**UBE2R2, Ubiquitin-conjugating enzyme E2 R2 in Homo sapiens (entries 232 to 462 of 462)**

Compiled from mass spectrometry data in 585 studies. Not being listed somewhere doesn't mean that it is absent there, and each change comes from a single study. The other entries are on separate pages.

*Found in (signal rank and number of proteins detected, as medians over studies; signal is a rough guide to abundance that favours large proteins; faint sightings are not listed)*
• OV81.2 cells: #3500 of 7200 (1 study)
• BeWo b30 cells: #2700 of 4000 (1 study)
• iPSC-derived retinal pigment epithelium: #3600 of 7600 (1 study)
• skin: #2900 of 4700 (3 studies, 2000 to 2900)
• PEO1 cells: #3300 of 6300 (1 study)
• OECM-1 cells: #3500 of 6700 (1 study)
• HL-60 cells: #3200 of 5600 (2 studies, 2900 to 3500)
• monocytes: #2600 of 3900 (1 study)
• HT-1080 cells: #3800 of 8200 (3 studies, 1700 to 4300)
• A549-ACE2 cells (Homo sapiens with Severe acute respiratory syndrome coronavirus 2): #3200 of 5500 (2 studies, 2600 to 3800)
• H460 cells: #3400 of 6500 (1 study)
• HPNE cells: #3000 of 4900 (1 study)
• colon organoids: #3700 of 7500 (1 study)
• embryonic stem cells: #3600 of 7200 (5 studies, 2100 to 4800)
• ERα-CALUX cells: #2900 of 4700 (1 study)
• BT40 cells: #2900 of 4600 (1 study)
• Caco-2 cells (Homo sapiens with Severe acute respiratory syndrome coronavirus 2): #3100 of 5200 (3 studies, 2900 to 3300)
• Huh7 cells (Homo sapiens with Severe acute respiratory syndrome coronavirus 2): #3700 of 7600 (1 study)
• colorectal tumor: #3900 of 8000 (2 studies, 3600 to 4100)
• white matter: #3600 of 6900 (1 study)
• LX-2 cells: #3700 of 7300 (2 studies, 2500 to 4800)
• myocardium: #3300 of 6000 (1 study)
• colorectal adenoma: #3100 of 5200 (2 studies, 3000 to 3200)
• KM12C cells: #3600 of 6800 (1 study)
• Calu-3 cells (Homo sapiens with Severe acute respiratory syndrome coronavirus 2): #3800 of 7500 (2 studies, 3500 to 4000)
• SK-N-BE(2)-C cells: #3000 of 4700 (1 study)
• Hs 578T cells: #3200 of 5500 (1 study)
• EA.hy926 cells: #3900 of 7900 (2 studies, 3800 to 4000)
• HepG2 cells: #3900 of 7700 (11 studies, middle half 3500 to 4100)
• HPAF-II cells: #3100 of 4900 (1 study)
• astrocytes (Homo sapiens with Severe acute respiratory syndrome coronavirus 2): #3300 of 5600 (1 study)
• monocyte-derived macrophages: #3500 of 6300 (2 studies, 3000 to 4100)
• 143B cells: #3000 of 4500 (1 study)
• NB4 cells: #3100 of 4900 (2 studies, 2500 to 3800)
• EGI-1 cells: #3400 of 5800 (1 study)
• pericytes (Homo sapiens with Severe acute respiratory syndrome coronavirus 2): #3600 of 6500 (1 study)
• NALM-6 cells: #4000 of 8100 (1 study)
• MIA PaCa-2 cells: #3700 of 7000 (3 studies, 3700 to 5400)
• microglia: #3800 of 7200 (1 study)
• lung: #3800 of 7300 (4 studies, 1400 to 4600)
• MM.1S cells: #3600 of 6100 (4 studies, 2600 to 4800)
• A549-ACE2 cells: #3300 of 5300 (2 studies, 2900 to 3800)
• MRC-5 cells: #3500 of 5900 (1 study)
• pericytes (Homo sapiens with Human immunodeficiency virus 1 with Severe acute respiratory syndrome coronavirus 2): #3700 of 6500 (1 study)
• NCI-H292 cells: #3500 of 6000 (1 study)
• Panc 10.05 cells: #3400 of 5500 (1 study)
• MRC-5 cells (Homo sapiens with Simian adenovirus Y25 with Severe acute respiratory syndrome coronavirus 2): #3500 of 5900 (1 study)
• A549 cells (Homo sapiens with Simian adenovirus Y25 with Severe acute respiratory syndrome coronavirus 2): #3700 of 6400 (1 study)
• astrocytes (Homo sapiens with Human immunodeficiency virus 1 with Severe acute respiratory syndrome coronavirus 2): #3400 of 5600 (1 study)
• BT-20 cells: #3600 of 6000 (2 studies, 2400 to 4800)
• dental pulp stem cells: #3000 of 4400 (1 study)
• CD4+ T cells: #4100 of 7700 (2 studies, 3500 to 4600)
• A1847 cells: #3100 of 4400 (1 study)
• kidney: #3100 of 4500 (1 study)
• EOL-1 cells: #3500 of 5900 (1 study)
• OVSAHO cells: #3300 of 5000 (1 study)
• tumor pericytes: #3500 of 5600 (1 study)
• transplanted colon organoids: #3800 of 6700 (1 study)
• CD8+ CAR-T cells: #3700 of 6400 (1 study)
• CD4+CCR6+ T cells: #3300 of 5000 (1 study)
• Calu-3 cells: #4100 of 7400 (2 studies, 3500 to 4600)
• Ishikawa cells: #3900 of 6800 (1 study)
• IGROV1 cells: #3400 of 5200 (1 study)
• intestinal organoid monolayers (Homo sapiens with microbial community): #3800 of 6300 (1 study)
• VCaP cells: #4000 of 7100 (1 study)
• right atrium: #3400 of 5200 (2 studies, 3200 to 3600)
• mesenchymal stem cells: #3800 of 6300 (1 study)
• ovarian tumor: #4100 of 7300 (3 studies, 3300 to 4200)
• colorectal cancer organoids: #3800 of 6200 (1 study)
• A673 cells: #3700 of 5900 (2 studies, 3000 to 4400)
• dermal microvascular endothelial cells: #3900 of 6500 (1 study)
• iPSC-derived neuronal cells: #4200 of 7600 (1 study)
• Huh7 cells: #4300 of 7900 (6 studies, 2500 to 5100)
• GP2d cells: #3800 of 6200 (1 study)
• HFFF-TERT fibroblasts (Homo sapiens with Human betaherpesvirus 5): #4100 of 7000 (2 studies, 3300 to 4900)
• Ewing sarcoma xenograft tumors (Homo sapiens with Mus musculus): #3700 of 5600 (1 study)
• left atrium: #3600 of 5300 (1 study)
• MDA-MB-468 cells: #5100 of 11000 (1 study)
• HPAC cells: #3900 of 6100 (1 study)
• GAMG cells: #4200 of 7400 (1 study)
• OCI-AML3 cells: #3800 of 6000 (1 study)
• SNU-C5 cells: #4400 of 8000 (1 study)
• breast tumor: #3800 of 5800 (2 studies, 3200 to 4400)
• retinal pigment epithelium: #4200 of 7100 (1 study)
• memory T cells: #3700 of 5500 (1 study)
• HaCaT cells (Homo sapiens with Human alphaherpesvirus 1): #3800 of 5800 (1 study)
• ME-1 cells: #3800 of 5800 (1 study)
• HMy2.C1R cells: #4400 of 7700 (1 study)
• SNU-C5 cells (Homo sapiens with Escherichia coli): #4800 of 9100 (1 study)
• head and neck squamous cell carcinoma tumor: #4800 of 9200 (1 study)
• DKFZ-BT40 cells: #3800 of 5600 (1 study)
• KG-1a cells: #3900 of 6000 (1 study)
• MEG-01 cells: #4300 of 7300 (2 studies, 4300 to 4400)
• MM6 cells: #3900 of 5900 (1 study)
• SD-1 cells: #3900 of 5700 (1 study)
• peripheral blood mononuclear cells: #4100 of 6300 (2 studies, 3700 to 4400)
• NCI-H2030 cells: #4100 of 6200 (1 study)
• osteosarcoma cells: #4300 of 7100 (1 study)
• Kasumi-1 cells: #4000 of 5900 (1 study)
• UT-7 cells: #4000 of 5900 (1 study)
• RS4;11 cells: #4000 of 5800 (1 study)
• pericytes: #4300 of 6500 (1 study)
• iPSC-derived microglia: #4300 of 6700 (2 studies, 4200 to 4500)
• foreskin fibroblasts: #4500 of 7200 (1 study)
• Mono-Mac-6 cells: #4100 of 6000 (1 study)
• SET-2 cells: #4100 of 5900 (1 study)
• SKM-1 cells: #4100 of 6000 (1 study)
• 1BR3-hTERT cells: #4600 of 7400 (1 study)
• SNU-423 cells: #4300 of 6600 (1 study)
• skin tumor: #4300 of 6500 (1 study)
• patient-derived tumoroids: #4400 of 6600 (1 study)
• fibroblasts (Homo sapiens with human cytomegalovirus): #4400 of 6600 (1 study)
• U937 cells: #4300 of 6400 (3 studies, 1600 to 4300)
• Hep3B2.1-7 cells: #4400 of 6600 (1 study)
• MCF7 and T47D cells: #4700 of 7400 (1 study)
• colon goblet cells: #4500 of 6800 (1 study)
• enteroids: #4400 of 6300 (1 study)
• LM2 cells: #4700 of 7400 (1 study)
• cardiac organoids: #4500 of 6600 (1 study)
• prefrontal cortex: #5100 of 8500 (1 study)
• iPSC-derived neural cells: #5000 of 8300 (1 study)
• CD34+ hematopoietic stem/progenitor cells: #4600 of 7000 (1 study)
• lentoid bodies: #5200 of 8700 (1 study)
• A549-hACE2 cells (Homo sapiens with Severe acute respiratory syndrome coronavirus 2): #4600 of 6700 (1 study)
• A549-hACE2 cells: #4600 of 6700 (1 study)
• MelJuSo cells: #4600 of 6700 (1 study)
• kidney tubulointerstitium: #4600 of 6800 (1 study)
• mesangial cells: #4700 of 6800 (1 study)
• OV231 cells: #4800 of 7200 (1 study)
• giant cell tumor of bone cells: #4800 of 7000 (1 study)
• SW1463 cells: #5300 of 8600 (1 study)
• NCI-H929 cells: #5200 of 8500 (1 study)
• osteoblasts: #4800 of 7100 (1 study)
• JJN-3 cells: #5300 of 8400 (1 study)
• trophectoderm-like cells: #5300 of 8600 (1 study)
• pancreatic tumor: #5200 of 8200 (2 studies, 4700 to 5800)
• Flp-In T-REx 293 cells: #5300 of 8300 (1 study)
• iPSC-derived macrophages: #5500 of 9100 (1 study)
• Ewing sarcoma cells: #5000 of 7300 (1 study)
• MD55A3 cells: #5200 of 7700 (1 study)
• breast: #5000 of 7300 (1 study)
• TT cells: #5300 of 8100 (1 study)
• KBM-7 cells: #5200 of 7500 (1 study)
• cultured cancer cells: #5700 of 8300 (1 study)

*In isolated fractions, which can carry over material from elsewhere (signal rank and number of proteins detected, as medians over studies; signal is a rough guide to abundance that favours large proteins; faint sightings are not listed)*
• IMR-90 cells, soluble fraction: #1200 of 7100 (1 study)
• SW480 cells, culture medium: #1400 of 5100 (1 study)

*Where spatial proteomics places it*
• cytosol: U2OS cells, Flp-In 293 cells, HEK293 cells, SGBS adipocytes, SGBS preadipocytes, iNeurons, A549 cells

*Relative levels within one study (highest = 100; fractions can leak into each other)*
• embryoid bodies 100, induced pluripotent stem cells 65, foreskin fibroblasts 49
• HT-29 cells 100, induced pluripotent stem cells 81, RKO cells 57
• A375 cells 100, SH-4 cells 84, G-361 cells 59, RPMI-7951 cells 53, down to SK-MEL-3 cells 44
• U2OS cells 100, RPE1 cells 62, HCT116 cells 45, HEK293T cells 39
• Jurkat cells 100, BLM cells 74, MCF7 cells 74, LPS141 cells 68, down to NCI-H2030 cells 26
• AsPC-1 cells 100, Panc 10.05 cells 66, PANC-1 cells 57, MIA PaCa-2 cells 55, down to SW1990 cells 14
• fractions of neural stem cells: cytosol 100, whole 76, nucleus 24
• NOMO-1 cells 100, K562 cells 55, MOLM-16 cells 39
• MDA-MB-231 cells 100, BT-549 cells 83, MCF10A cells 3
• fractions of HEK293T cells: whole 100, microsomes 54, REEP5-positive ER membrane vesicles 26
• fractions of MDA-MB-231 cells: large extracellular vesicles 100, blebbisomes 8, small extracellular vesicles 8, motile vesicles 7

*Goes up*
• DZNep vs vehicle, SARS-CoV-2 infected — human A549-ACE2 cells — quantified only in SARS-CoV-2 DZNep (n=4)
• SARS-CoV-2 infection vs mock — primary human brain astrocytes cultured from healthy cortical tissue — 1.4x (n=3)
• triple-negative breast tumor vs matched adjacent non-tumor tissue — surgically resected breast tissue from patients with triple-negative breast cancer — 1.6x (n=9)
• BT-549 triple-negative breast cancer cells vs non-tumorigenic MCF-10A cells — human BT-549 breast cancer cells vs human MCF-10A breast epithelial cells — 12x (n=9)
• SARS-CoV-2 infection (24 h) vs mock — human Calu-3 cells — 1.6x (n=3)
• embryoid bodies vs iPSCs — embryoid bodies differentiated from human hi12 iPSCs vs human hi12 induced pluripotent stem cells — 1.5x (n=3)
• MLN4924 (2 µM, 24 h) vs DMSO — human HEK293T cells — 2.3x (n=3)
• MG132 vs DMSO in complete medium — human HEK293T cells — 2.1x (n=4)
• MLN4924 vs DMSO in complete medium — human HEK293T cells — 2.3x (n=4)
• MG132 vs DMSO in cysteine-free medium — human HEK293T cells — 2.5x (n=4)
• MLN4924 vs DMSO in cysteine-free medium — human HEK293T cells — 2.6x (n=4)
• DMAG-17 (3 days) vs untreated — proliferative early-passage human IMR90 lung fibroblasts — 1.6x (n=3)
• day 8 vs day 0 of neuronal differentiation — H9 human embryonic stem cells differentiating into induced neurons by NGN2 induction — 1.4x (n=2)
• day 10 vs day 0 of neuronal differentiation — H9 human embryonic stem cells differentiating into induced neurons by NGN2 induction — 1.5x (n=2)
• day 12 vs day 0 of neuronal differentiation — H9 human embryonic stem cells differentiating into induced neurons by NGN2 induction — 1.4x (n=2)
• ATG12 knockout vs wild type — day-12 induced neurons derived from human H9 embryonic stem cells — 2.2x (n=3)
• MDA-MB-231 triple-negative breast cancer cells vs non-tumorigenic MCF-10A cells — human MDA-MB-231 breast cancer cells vs human MCF-10A breast epithelial cells — 12x (n=9)
• formalin-fixed paraffin-embedded vs fresh frozen preservation — WHO grade I meningioma tumour tissue from patients — 1.6x (n=8)
• 10 µM TBBPS vs DMSO (8 days) — in vitro differentiated human SGBS adipocytes — 1.7x (n=4)
• VZV infection (48 h) vs uninfected — human SK-N-BE2 neuroblastoma cells — 2.1x (n=12)
• prostratin vs untreated — human U1 promonocytic cells latently infected with HIV-1 — 1.6x (n=3)
• 1 nM R1881 for 28 h vs DMSO — human VCaP prostate cancer cells after 2 days in hormone-deprived medium — 1.6x (n=3)
• TA shRNA knockdown vs wild type (10 days) — human WaGa Merkel cell carcinoma cells — 1.7x (n=3)

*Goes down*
• 6 Gy irradiation (48 h) vs untreated, in PBRM1 knockout cells — human 1BR3-hTERT immortalized fibroblasts — 1.4x (n=2)
• influenza A virus infection (18 h) vs mock — human A549 cells — 1.6x (n=3)
• development group (neonates and infants) vs children and adults — brain microvessels isolated from post-mortem human cortex — 1.7x (n=10)
• cortical organoids (IDMA medium) vs undifferentiated iPSCs — 10-week cortical organoids differentiated from human induced pluripotent stem cells vs human induced pluripotent stem cells (UCLiOO017-A-1 line) — quantified only in iPSC (n=3)
• STM METTL3 inhibitor vs DMSO — cultured human cells — 1.4x (n=4)
• WEHI-092 (10 µM, 6 h) vs DMSO — human DLD-1 colorectal cancer cells — 1.6x (n=5)
• WEHI-092 (6 h) vs DMSO — human DLD-1 colorectal adenocarcinoma cells — 1.6x (n=5)
• BI03058451 (1 µM, 24 h) vs DMSO — human HEK293 cells — 1.4x (n=3)
• cPDS vs untreated — human HEK293T cells — 1.6x (n=5)
• Torin2 (24 h) vs DMSO — human HMC3 microglial cells — 2.2x (n=3)
• MERS-CoV infection (24 h) vs mock — human Huh7 hepatoma cells — 1.3x (n=3)
• day 14 of neuronal induction vs undifferentiated iPSCs — human iPSC-derived cells carrying doxycycline-inducible NGN2, cultured feeder-free — 1.5x (n=3)
• day 5 vs day 0 of doxycycline-induced NGN3 differentiation — human NGN3-inducible iPSC-derived neurons (NGN3m line) differentiated in culture — 1.6x (n=3)
• day 5 vs day 3 of doxycycline-induced NGN3 differentiation — human NGN3-inducible iPSC-derived neurons (NGN3m line) differentiated in culture — 2.2x (n=3)
• day 9 of differentiation vs day 0 iPSCs — human Ff-I01 iPSCs differentiated into hepatocyte-like cells in 2D culture — 1.6x (n=3)
• day 11 of differentiation vs day 0 iPSCs — human Ff-I01 iPSCs differentiated into hepatocyte-like cells in 2D culture — 1.6x (n=3)
• day 13 of differentiation vs day 0 iPSCs — human Ff-I01 iPSCs differentiated into hepatocyte-like cells in 2D culture — 2x (n=3)
• day 17 of differentiation vs day 0 iPSCs — human Ff-I01 iPSCs differentiated into hepatocyte-like cells in 2D culture — 4.1x (n=2)
• day 21 of differentiation vs day 0 iPSCs — human Ff-I01 iPSCs differentiated into hepatocyte-like cells in 2D culture — 2.1x (n=3)
• tamoxifen-resistant (TAMR) vs parental, both serum-starved and unstimulated — human MCF7 breast cancer cells — 1.5x (n=3)
• long-term estrogen deprivation vs parental regular medium — human MCF7 breast cancer cells — 1.8x (n=3)
• day 59 duct-like organoids vs day 13 pancreatic progenitors — pancreatic cells differentiated in vitro from human embryonic stem cell line HUES8 — 1.4x (n=3)
• 500 nM brequinar (7 days) vs DMSO — human PaTu-8902 pancreatic cancer cells — 1.5x (n=3)
• 5 uM brequinar (24 h) vs DMSO — human PaTu-8988T pancreatic cancer cells — 1.3x (n=3)
• day 18 vs day 0 of neuronal induction, 3D culture — human ReNcell neural stem cells differentiated into neurons — 2.3x (n=2)
• rosiglitazone vs DMSO (4 days) — in vitro differentiated human SGBS adipocytes — 1.9x (n=4)
• 10 µM TBBPS vs DMSO (4 days) — in vitro differentiated human SGBS adipocytes — 1.8x (n=4)
• 10 µM TCBPA vs DMSO (4 days) — in vitro differentiated human SGBS adipocytes — 1.6x (n=4)
• retinoic acid in 10% FBS for 6 days vs undifferentiated — human SH-SY5Y neuroblastoma cells — 2x (n=3)
• retinoic acid then retinoic acid plus TPA in 10% FBS for 6 days vs undifferentiated — human SH-SY5Y neuroblastoma cells — 2.1x (n=3)
• retinoic acid in 3% FBS for 6 days vs undifferentiated — human SH-SY5Y neuroblastoma cells — 1.8x (n=3)
• retinoic acid then retinoic acid plus TPA in 3% FBS for 6 days vs undifferentiated — human SH-SY5Y neuroblastoma cells — 1.8x (n=3)
• 500 nM decitabine vs untreated — human SKOV3-IP1 ovarian cancer cells — 2.3x (n=3)
• Semliki Forest virus infection vs mock — human THP-1 cells — 1.6x (n=4)
• DON vs untreated — human U937 promonocytic cells — 1.4x (n=3)

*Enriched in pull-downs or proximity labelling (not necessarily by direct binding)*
• ubiquitin pull-down vs empty beads — Strep-Tactin pull-downs from human HEK293T cell lysate — quantified only in ubiquitin (n=3)
• FLAG-USP19 pull-down vs FLAG-MXRA8 pull-down — anti-FLAG pull-downs from human HEK293T cells — quantified only in USP19 bait (n=4)
• Flag-Tet2CD pull-down vs empty vector pull-down — anti-FLAG pull-downs from human SW620 colon cancer cells — quantified only in SW620 Tet2CD (n=3, technical repeats)
• RNF4-TULIP2 pull-down vs RNF4-TULIP2-ΔGG pull-down — Ni-NTA pull-downs of RNF4-TULIP2 constructs from human U2OS cells — quantified only in RNF4-TULIP2 (n=2)

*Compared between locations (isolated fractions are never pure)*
• primary adipocytes vs stromal vascular fraction — Homo sapiens — 1.6x lower (n=7)
• nucleus vs cytosol, resting cells — Homo sapiens CD4+ T cells — 5.2x lower (n=3)
• membrane/organelle fraction vs cytosol, resting cells — Homo sapiens CD4+ T cells — 2.5x lower (n=3)
• isolated cerebral vessels vs bulk cortical tissue — cortical brain tissue of healthy adult humans — 3.5x lower (n=4)
• microsomes vs cell lysate — human HEK293T cells expressing cleavable epitope-tagged REEP5 — 1.8x lower (n=3)
• 100,000 g pellet vs 10,000 g pellet — extracellular vesicles from conditioned medium of human Jurkat cells — 1.7x lower (n=3)
• KURAMOCHI vs NIHOVCAR3 cells — Homo sapiens — 2.4x lower (n=6)
• nucleus vs whole cell input — human neural stem cells — 3.1x lower (n=4)
• nucleus vs cytosol — human neural stem cells — 4.1x lower (n=4)
• ductal organoids vs exocrine tissue — Homo sapiens — 2.9x lower (n=2)
• PC3 vs 22RV1 cells, both vehicle controls in full medium — Homo sapiens — 2.9x lower (n=2)